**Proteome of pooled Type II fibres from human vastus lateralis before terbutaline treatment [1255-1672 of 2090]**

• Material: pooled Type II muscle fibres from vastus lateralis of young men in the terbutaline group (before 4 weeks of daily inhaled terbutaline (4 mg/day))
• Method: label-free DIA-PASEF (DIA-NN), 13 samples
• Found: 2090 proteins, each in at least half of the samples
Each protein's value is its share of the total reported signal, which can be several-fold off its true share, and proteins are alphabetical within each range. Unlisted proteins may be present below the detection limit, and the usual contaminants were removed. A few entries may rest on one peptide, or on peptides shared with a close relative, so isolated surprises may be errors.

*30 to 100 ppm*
Symbol	Accession
ABHD10	Q9NUJ1
ABRAXAS2	Q15018
ACSF2	Q96CM8
ACTR10	Q9NZ32
ADI1	Q9BV57
ADK	P55263
AKT1S1	Q96B36
ANK3	Q12955
APOB	P04114
APOC3	P02656
APOE	P02649
APPL1	Q9UKG1
APRT	P07741
ARHGDIB	P52566
ART3	Q13508
ASPN	Q9BXN1
ATAD3A	Q9NVI7
BDH1	Q02338
CAPZA1	P52907
CBX3	Q13185
CD93	Q9NPY3
CES2	O00748
CFH	P08603
CHCHD2	Q9Y6H1
CHID1	Q9BWS9
CLINT1	Q14677
CLTB	P09497
CMC2	Q9NRP2
COA3	Q9Y2R0
COA7	Q96BR5
COASY	Q13057
COL4A1	P02462
COPS7A	Q9UBW8
CSNK2A1	P68400
CTNNB1	P35222
CTTN	Q14247
DARS1	P14868
DCAF8	Q5TAQ9
DDX19B	Q9UMR2
DEFA1	P59665
DFFA	O00273
DHX9	Q08211
DPT	Q07507
DYNC1I2	Q13409
ECM1	Q16610
EEA1	Q15075
EHBP1L1	Q8N3D4
EIF2A	Q9BY44
EIF2S1	P05198
EIF2S2	P20042
EIF3B	P55884
EIF3G	O75821
EIF4B	P23588
EIF4E3	Q8N5X7
EIF6	P56537
ENY2	Q9NPA8
EPHX2	P34913
FBLN5	Q9UBX5
GANAB	Q14697
GARS1	P41250
GDI1	P31150
GMPR	P36959
GNA11	P29992
GNB1	P62873
GPS1	Q13098
GSR	P00390
H1-5	P16401
H2BC20P	Q6DN03
HDHD5	Q9BXW7
HDLBP	Q00341
HIKESHI	Q53FT3
HINT3	Q9NQE9
HLA-A	P04439
HMGCL	P35914
HMOX2	P30519
HRG	P04196
HSD17B12	Q53GQ0
IAH1	Q2TAA2
IBA57	Q5T440
IDE	P14735
IGKV1-27	A0A075B6S5
ILF3	Q12906
ITGA7	Q13683
ITGB1BP2	Q9UKP3
ITIH4	Q14624
KCTD12	Q96CX2
KHDRBS1	Q07666
LARS1	Q9P2J5
LASP1	Q14847
LHPP	Q9H008
LPIN1	Q14693
LPP	Q93052
LYPLAL1	Q5VWZ2
MACROH2A1	O75367
MBNL1	Q9NR56
MCCC1	Q96RQ3
METTL26	Q96S19
MFAP4	P55083
MME	P08473
MRPL13	Q9BYD1
MRPL45	Q9BRJ2
MRPS22	P82650
MYO1C	O00159
NAA50	Q9GZZ1
NADK2	Q4G0N4
NAGK	Q9UJ70
NAPG	Q99747
NCK2	O43639
NDUFA1	O15239
NDUFAF6	Q330K2
NDUFC1	O43677
NES	P48681
NHERF2	Q15599
NIBAN1	Q9BZQ8
NLRX1	Q86UT6
NPLOC4	Q8TAT6
NUCB1	Q02818
NUP62	P37198
OSBP	P22059
PA2G4	Q9UQ80
PAICS	P22234
PALLD	Q8WX93
PANK4	Q9NVE7
PFDN5	Q99471
PFKP	Q01813
PIN4	Q9Y237
PLAA	Q9Y263
PMPCB	O75439
PNP	P00491
PNPT1	Q8TCS8
POR	P16435
PPIL1	Q9Y3C6
PPIL3	Q9H2H8
PPM1A	P35813
PPM1H	Q9ULR3
PPP2R5A	Q15172
PRKG1	Q13976
PROB1	E7EW31
PRPSAP1	Q14558
PSMB7	Q99436
PSMC5	P62195
PSMD10	O75832
PSMD12	O00232
RAB24	Q969Q5
RAB6A	P20340
RBM38	Q9H0Z9
RDH13	Q8NBN7
RETREG1	Q9H6L5
RNF114	Q9Y508
RPL17	P18621
RPL23A	P62750
RPL31	P62899
RPL6	Q02878
RPS2	P15880
RPS27	P42677
RPS3A	P61247
RSU1	Q15404
RTCA	O00442
RUVBL1	Q9Y265
SARS1	P49591
SCRN2	Q96FV2
SERPIND1	P05546
SLC2A1	P11166
SND1	Q7KZF4
SNX2	O60749
SNX3	O60493
SPTA1	P02549
SQSTM1	Q13501
SRP9	P49458
SSB	P05455
SSR4	P51571
STRN3	Q13033
STX7	O15400
SUGT1	Q9Y2Z0
SYPL2	Q5VXT5
TACC2	O95359
TACO1	Q9BSH4
TARDBP	Q13148
TGFBI	Q15582
TMEM126A	Q9H061
TMT1A	Q9H8H3
TMX1	Q9H3N1
TMX2	Q9Y320
TMX4	Q9H1E5
TNPO1	Q92973
TOLLIP	Q9H0E2
TOM1L2	Q6ZVM7
TPD52	P55327
TPPP	O94811
TRAPPC3	O43617
TRIP10	Q15642
TSTD1	Q8NFU3
TUBB2B	Q9BVA1
UBE4A	Q14139
UCHL5	Q9Y5K5
UFC1	Q9Y3C8
USP47	Q96K76
VARS1	P26640
VPS36	Q86VN1
VWA8	A3KMH1
XIRP2	A4UGR9
YTHDF3	Q7Z739

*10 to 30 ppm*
Gene name	Accession
AARSD1	Q9BTE6
ABCF1	Q8NE71
ACACB	O00763
ACSL3	O95573
AGK	Q53H12
AHSA1	O95433
AKR1C3	P42330
ALAD	P13716
ALDH1A2	O94788
ALPK3	Q96L96
AMBP	P02760
AP1B1	Q10567
AP2B1	P63010
APOL2	Q9BQE5
ARHGAP17	Q68EM7
ARMT1	Q9H993
ARPC2	O15144
ARPC5L	Q9BPX5
ASS1	P00966
ATL2	Q8NHH9
ATP1A1	P05023
ATP6V1B2	P21281
ATP6V1E1	P36543
AUH	Q13825
BAX	Q07812
BCAM	P50895
BCAT2	O15382
BCKDHA	P12694
BCKDHB	P21953
BCO2	Q9BYV7
BPGM	P07738
C4orf54	D6RIA3
C9	P02748
CACYBP	Q9HB71
CAMK2A	Q9UQM7
CARS1	P49589
CCDC43	Q96MW1
CD99L2	Q8TCZ2
CDV3	Q9UKY7
CHMP4B	Q9H444
CLIC1	O00299
CLUH	O75153
CLYBL	Q8N0X4
CMA1	P23946
CNN3	Q15417
CNP	P09543
CNPY2	Q9Y2B0
COL1A1	P02452
COPB2	P35606
COX6A1	P12074
CPT1B	Q92523
CRYL1	Q9Y2S2
CST3	P01034
CTSC	P53634
CTSG	P08311
CUL1	Q13616
CUL4A	Q13619
DAP3	P51398
DCAF7	P61962
DDX3X	O00571
DDX6	P26196
DHRS7B	Q6IAN0
DHTKD1	Q96HY7
DMAC2L	Q99766
DNAJB11	Q9UBS4
DNM2	P50570
DYNC1LI1	Q9Y6G9
EGFLAM	Q63HQ2
EHD4	Q9H223
EIF2S3	P41091
EIF3E	P60228
EIF4G2	P78344
EML1	O00423
ERH	P84090
ERO1A	Q96HE7
EZR	P15311
FBN1	P35555
FERMT2	Q96AC1
FLII	Q13045
FLOT1	O75955
FNTB	P49356
GABARAPL2	P60520
GCN1	Q92616
GLRX5	Q86SX6
GNG11	P61952
GSS	P48637
HEXB	P07686
HLA-DRB1	P01911
HNRNPA0	Q13151
HNRNPF	P52597
HNRNPUL2	Q1KMD3
HSPBP1	Q9NZL4
IGFN1	Q86VF2
IGHG3	P01860
IGHG4	P01861
IGHV3-7	P01780
IGKV2-28	A0A075B6P5
IL18	Q14116
INPP1	P49441
IPO7	O95373
JCHAIN	P01591
KTN1	Q86UP2
LAMP1	P11279
LAMTOR1	Q6IAA8
LIN7C	Q9NUP9
LMO7	Q8WWI1
LMOD2	Q6P5Q4
LRRC39	Q96DD0
MANF	P55145
MAP2K2	P36507
MCU	Q8NE86
ME2	P23368
MEMO1	Q9Y316
MFN2	O95140
MLEC	Q14165
MLYCD	O95822
MMAB	Q96EY8
MPST	P25325
MRPL44	Q9H9J2
MRPS27	Q92552
MSRB3	Q8IXL7
MT-ND2	P03891
MTRES1	Q9P0P8
MTX1	Q13505
MYH11	P35749
MYO18A	Q92614
MYOZ2	Q9NPC6
NDUFAF2	Q8N183
NDUFAF5	Q5TEU4
NFS1	Q9Y697
NOS1	P29475
NUDC	Q9Y266
OSBPL1A	Q9BXW6
OSGEP	Q9NPF4
PACSIN2	Q9UNF0
PALMD	Q9NP74
PBDC1	Q9BVG4
PDCD6	O75340
PDIA4	P13667
PEPD	P12955
PGM2L1	Q6PCE3
PHYKPL	Q8IUZ5
PLG	P00747
PMVK	Q15126
PODXL	O00592
PPBP	P02775
PPIC	P45877
PREB	Q9HCU5
PRMT5	O14744
PTCD3	Q96EY7
PTGR1	Q14914
QKI	Q96PU8
RAB18	Q9NP72
RAB5C	P51148
RABEP1	Q15276
RABGGTA	Q92696
RBM8A	Q9Y5S9
RDH14	Q9HBH5
RO60	P10155
RPA2	P15927
RPS17	P08708
RPS18	P62269
RPS27L	Q71UM5
RPS3	P23396
RRAD	P55042
SCFD1	Q8WVM8
SDR39U1	Q9NRG7
SEC24C	P53992
SEC61B	P60468
SERBP1	Q8NC51
SFPQ	P23246
SFXN1	Q9H9B4
SKIC3	Q6PGP7
SKIC8	Q9GZS3
SLC25A20	O43772
SLC25A6	P12236
SLC44A2	Q8IWA5
SLK	Q9H2G2
SMYD2	Q9NRG4
SNAP23	O00161
SNAP29	O95721
SNRPB	P14678
SNRPD3	P62318
SPAG7	O75391
SPEG	Q15772
SRM	P19623
SRPRB	Q9Y5M8
STOML2	Q9UJZ1
SYNC	Q9H7C4
TAGLN2	P37802
TARS1	P26639
TECR	Q9NZ01
TGM2	P21980
THY1	P04216
TIMM22	Q9Y584
TIMM9	Q9Y5J7
TKFC	Q3LXA3
TKT	P29401
TLN2	Q9Y4G6
TMED4	Q7Z7H5
TMEM205	Q6UW68
TMEM43	Q9BTV4
TMPO	P42167
TNXB	P22105
TRMT112	Q9UI30
TUBB2A	Q13885
TXNDC5	Q8NBS9
UBAP2L	Q14157
UBE3A	Q05086
UQCC2	Q9BRT2
VAMP3	Q15836
VPS25	Q9BRG1
VPS37C	A5D8V6
VTA1	Q9NP79
WDR77	Q9BQA1
XRCC5	P13010